== Felis catus AZGP1, Ig-like domain-containing protein ==

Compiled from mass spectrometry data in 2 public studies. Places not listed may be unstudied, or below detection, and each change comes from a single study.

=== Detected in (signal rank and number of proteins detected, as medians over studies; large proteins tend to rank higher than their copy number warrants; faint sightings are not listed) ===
- blood serum — rank 78 of 140 (1 study)
- renal medulla — rank 1200 of 2400 (1 study)
- renal cortex — rank 1600 of 2600 (1 study)